**AP2M1 – AP-2 complex subunit mu in Canis lupus**

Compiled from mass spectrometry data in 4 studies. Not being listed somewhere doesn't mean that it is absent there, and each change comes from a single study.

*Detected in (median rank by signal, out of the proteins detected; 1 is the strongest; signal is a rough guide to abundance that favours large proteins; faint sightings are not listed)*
• SI-6 cells (Canis lupus familiaris with Influenza A virus)	#300 of 1300 (1 study)
• MDCK cells (Canis lupus familiaris with Influenza A virus)	#330 of 1300 (1 study)
• endothelial colony-forming cells	#1100 of 7200 (1 study)
• mammary tumor	#1000 of 2000 (1 study)

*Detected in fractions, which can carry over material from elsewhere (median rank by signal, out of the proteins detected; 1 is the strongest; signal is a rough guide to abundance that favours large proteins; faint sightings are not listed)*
• dog uterine stromal cells, extracellular vesicles	#280 of 2200 (1 study)